**Aldh16a1 (Aldehyde dehydrogenase family 16 member A1), Mus musculus [Q571I9] (entries 1 to 166 of 333)**

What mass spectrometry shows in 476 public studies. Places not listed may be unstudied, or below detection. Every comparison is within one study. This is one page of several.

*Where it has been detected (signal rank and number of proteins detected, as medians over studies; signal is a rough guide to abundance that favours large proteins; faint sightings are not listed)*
ileum  rank 540 of 6100 (1 study)
N9 microglia  rank 770 of 6300 (1 study)
proximal colon  rank 750 of 5900 (1 study)
reticulocytes  rank 450 of 2000 (1 study)
distal colon  rank 820 of 6000 (1 study)
AML cells  rank 880 of 5600 (1 study)
spinal cord macrophages  rank 1100 of 8400 (1 study)
bone marrow inflammatory monocytes  rank 990 of 6700 (1 study)
small intestine  rank 970 of 6000 (2 studies, 940 to 1000)
calvarial osteoblasts  rank 880 of 4800 (1 study)
mini-oocytes  rank 1000 of 6000 (1 study)
bone marrow neutrophils  rank 850 of 4000 (3 studies, 760 to 1800)
blood progenitor cells  rank 1200 of 8300 (1 study)
late 2-cell embryo  rank 980 of 5200 (2 studies, 670 to 1300)
small intestine epithelium  rank 890 of 4200 (2 studies, 770 to 1000)
bone marrow monocytes  rank 880 of 4100 (1 study)
MII oocytes  rank 1000 of 5200 (2 studies, 730 to 1300)
B16-F10 cells  rank 1300 of 7400 (1 study)
cecum  rank 960 of 4200 (1 study)
splenic red pulp macrophages  rank 1200 of 6400 (1 study)
spermatogonia  rank 1200 of 5900 (2 studies, 1100 to 1200)
late 1-cell embryo  rank 1100 of 5200 (2 studies, 670 to 1500)
iKras PDAC cells  rank 1100 of 5100 (1 study)
leukemia stem cells  rank 1200 of 6100 (2 studies, 610 to 1700)
spermatocytes  rank 1300 of 7000 (1 study)
dorsal root ganglion macrophages  rank 670 of 1900 (1 study)
osteoclasts  rank 920 of 3400 (1 study)
morula  rank 900 of 3300 (3 studies, 800 to 2000)
lung neutrophils  rank 1000 of 4000 (2 studies, 630 to 1400)
immortalized bone marrow-derived macrophages  rank 1200 of 5100 (3 studies, 1100 to 2500)
RAW264.7 cells  rank 1200 of 5300 (3 studies, 830 to 1700)
8-cell embryo  rank 800 of 2400 (3 studies, 650 to 1500)
lineage-negative bone marrow cells  rank 1000 of 4000 (1 study)
liver  rank 1200 of 4800 (85 studies, middle half 930 to 1500)
jejunum  rank 1100 of 4500 (4 studies, 730 to 1800)
colon (Mus musculus with Citrobacter rodentium)  rank 1200 of 4700 (1 study)
large intestine  rank 1500 of 7300 (1 study)
MutuDC cells  rank 1400 of 6400 (1 study)
activated B cells  rank 1600 of 7800 (2 studies, 1100 to 2000)
preosteoclasts  rank 1300 of 5600 (1 study)
intestine  rank 1400 of 6000 (4 studies, 800 to 2800)
cortical astrocytes  rank 1500 of 6500 (1 study)
primary myoblasts  rank 1400 of 6000 (1 study)
peritoneal mast cells  rank 1200 of 4700 (1 study)
RAW264.7 cells (Mus musculus with Streptococcus suis)  rank 970 of 2800 (1 study)
neuroblastoma tumor  rank 1700 of 8200 (2 studies, 1200 to 2100)
blood myeloid cells  rank 1400 of 6000 (1 study)
intestinal organoids  rank 1300 of 4600 (3 studies, 640 to 1500)
induced regulatory T cells  rank 1200 of 3800 (1 study)
IMG microglial cells  rank 1700 of 7700 (2 studies, 1300 to 2000)
hepatocytes  rank 1400 of 5300 (4 studies, 700 to 2900)
NSC-34 cells  rank 1600 of 6300 (1 study)
cultured microglia  rank 1700 of 7000 (1 study)
thymus  rank 1800 of 7800 (3 studies, 1700 to 2600)
posterior presomitic mesoderm  rank 1800 of 7400 (1 study)
BMA3.1A7 cells  rank 1500 of 5500 (1 study)
sperm  rank 1300 of 4200 (3 studies, 700 to 1800)
bone marrow-derived macrophages (Mus musculus with Mycobacterium avium)  rank 970 of 2100 (1 study)
naive CD4+ T cells  rank 1400 of 4200 (2 studies, 740 to 2000)
pancreas  rank 1800 of 7400 (2 studies, 1800 to 1900)
bone marrow  rank 1400 of 4400 (4 studies, 930 to 1900)
spleen  rank 1700 of 6300 (12 studies, middle half 1400 to 2100)
Ba/F3 cells  rank 1500 of 4900 (3 studies, 1200 to 2900)
peritoneal macrophages  rank 1800 of 6800 (1 study)
colon absorptive progenitor cells  rank 880 of 1600 (1 study)
anterior presomitic mesoderm  rank 1900 of 7500 (1 study)
colon  rank 1300 of 3700 (10 studies, middle half 1200 to 1500)
Th2 cells  rank 1900 of 7200 (2 studies, 1400 to 2300)
full-grown oocytes  rank 1400 of 3800 (2 studies, 1200 to 1500)
BV-2 cells  rank 1700 of 6200 (3 studies, 1600 to 2700)
embryo  rank 1600 of 5400 (2 studies, 1400 to 1800)
kidney  rank 1600 of 5200 (24 studies, middle half 1300 to 1900)
synovial fluid cells  rank 1300 of 3100 (1 study)
immortalized macrophages  rank 1300 of 3400 (2 studies, 780 to 1900)
colon crypt stem cells  rank 900 of 1600 (1 study)
paw skin  rank 1900 of 6900 (2 studies, 1600 to 2200)
glomeruli  rank 2200 of 9700 (1 study)
round spermatids  rank 1800 of 6100 (2 studies, 1700 to 1900)
bone marrow-derived macrophages  rank 1600 of 5100 (11 studies, middle half 1400 to 1800)
oocytes  rank 1400 of 3600 (5 studies, 880 to 1700)
kidney tubules  rank 1800 of 6100 (2 studies, 1600 to 2000)
CD4+ T cells  rank 1900 of 7100 (7 studies, 1700 to 2500)
somites  rank 2000 of 7500 (1 study)
bone marrow pro/pre-B cells  rank 1500 of 4200 (1 study)
neocortex  rank 1700 of 5100 (1 study)
spleen B cells  rank 1800 of 5900 (2 studies, 1700 to 1900)
J774A.1 cells  rank 1800 of 5900 (1 study)
gastruloids  rank 1700 of 5000 (1 study)
cancer-associated fibroblasts  rank 1800 of 5500 (1 study)
back skin  rank 1400 of 3600 (1 study)
blood plasma  rank 1200 of 2400 (1 study)
lung tumor-derived cells  rank 1000 of 1800 (1 study)
blastocyst  rank 1600 of 4400 (3 studies, 1500 to 1700)
activated CD4+ T cells  rank 1600 of 4600 (2 studies, 1600 to 1700)
head  rank 1800 of 5800 (1 study)
CGR8 cells  rank 1900 of 6000 (1 study)
cytotoxic T cells  rank 2000 of 6600 (5 studies, 1600 to 3200)
preCFU-E bone marrow progenitors  rank 1700 of 4400 (1 study)
bone marrow-derived dendritic cells (Mus musculus with Murine coronavirus)  rank 1300 of 2600 (1 study)
preMegE bone marrow progenitors  rank 1600 of 4200 (1 study)
embryo head  rank 2200 of 7400 (1 study)
B cells  rank 2000 of 6000 (3 studies, 1500 to 2300)
C2C12 cells  rank 2000 of 6100 (2 studies, 1500 to 2400)
AML12 cells  rank 1600 of 4100 (3 studies, 1300 to 1600)
liver endothelial cells  rank 1600 of 4100 (1 study)
GT1-7 cells  rank 1500 of 3700 (1 study)
Pfa1 cells  rank 1600 of 4100 (1 study)
CT26 cells  rank 1200 of 2100 (1 study)
lung adenocarcinoma cells  rank 1900 of 5500 (1 study)
bone marrow-derived dendritic cells  rank 1400 of 2900 (2 studies, 1300 to 1400)
mast cells  rank 2100 of 6600 (1 study)
Hoxb8-FL cells  rank 1300 of 2600 (1 study)
peritoneal exudate cells  rank 1800 of 4700 (1 study)
alveolar type 2 cells  rank 1600 of 3700 (1 study)
stomach  rank 2300 of 7700 (3 studies, 2000 to 3400)
blood basophils  rank 1600 of 3700 (1 study)
mIMCD-3 cells  rank 1900 of 5100 (2 studies, 1500 to 2300)
muscle satellite cells  rank 1400 of 2700 (1 study)
embryonic fibroblasts  rank 2200 of 6400 (20 studies, middle half 1700 to 2500)
microglia  rank 2200 of 6300 (7 studies, 1500 to 4100)
Paneth cells (Mus musculus with Salmonella enterica)  rank 1800 of 4600 (1 study)
hematopoietic progenitor cells  rank 2200 of 6600 (1 study)
Paneth cells  rank 1800 of 4600 (1 study)
forepaw  rank 1600 of 3500 (1 study)
fibroblasts  rank 2200 of 6400 (2 studies, 1800 to 2500)
saliva  rank 1400 of 2700 (1 study)
intestinal epithelial cells  rank 2400 of 7300 (1 study)
testis  rank 2200 of 6600 (6 studies, 1900 to 3200)
γδT17 cells  rank 2200 of 6100 (1 study)
spleen T cells  rank 1600 of 3300 (1 study)
lung tumor  rank 2000 of 5000 (2 studies, 1800 to 2200)
activated splenocytes  rank 2000 of 5000 (1 study)
natural killer cells  rank 1900 of 4600 (1 study)
gastric epithelial cells  rank 1900 of 4400 (1 study)
oocytes and preimplantation embryos  rank 1500 of 2600 (1 study)
gonadal adipose tissue  rank 2300 of 6400 (1 study)
embryonic stem cells  rank 2100 of 5300 (19 studies, middle half 1800 to 2300)
T cells  rank 2300 of 6100 (3 studies, 2100 to 2500)
alveolar macrophages  rank 1900 of 4000 (1 study)
cortical thymic epithelial cells  rank 1600 of 2900 (1 study)
MEF cells  rank 2100 of 5100 (1 study)
Th17 cells  rank 2300 of 6000 (1 study)
reprogrammed hepatocytes  rank 1800 of 3800 (1 study)
muscle stem cells  rank 2300 of 5800 (2 studies, 1300 to 3200)
colon epithelial cells  rank 2300 of 5800 (4 studies, 1500 to 3200)
Hoxb8-derived neutrophils  rank 1900 of 3900 (1 study)
NIH-3T3 cells  rank 2200 of 5300 (6 studies, 1100 to 4600)
small cell lung cancer cells  rank 2300 of 5700 (1 study)
lung  rank 2400 of 6300 (14 studies, middle half 2000 to 2700)
subcutaneous white adipose tissue  rank 2400 of 6100 (3 studies, 2100 to 3500)
lymph node T cells  rank 2600 of 7000 (1 study)
podocytes  rank 2300 of 5500 (2 studies, 2100 to 2500)
2-cell embryo  rank 1500 of 2200 (1 study)
B16 cells  rank 2300 of 5600 (1 study)
pre-B cells  rank 1700 of 3000 (2 studies)
cecal submucosal edema  rank 1400 of 2100 (1 study)
T-cell blasts  rank 2000 of 4100 (1 study)
NCU10K cells  rank 1900 of 3600 (1 study)
lens fiber cells  rank 1500 of 2300 (1 study)
liver sinusoidal endothelial cells  rank 2500 of 6500 (1 study)
marginal zone B cells  rank 2200 of 4900 (1 study)
splenic marginal zone B cells  rank 2200 of 4900 (1 study)
CD8+ T cells  rank 2600 of 6700 (11 studies, middle half 2200 to 2900)
glomerulus  rank 2300 of 5100 (2 studies, 2200 to 2400)
tenocytes  rank 2500 of 6200 (1 study)
forearm bone  rank 2600 of 6400 (1 study)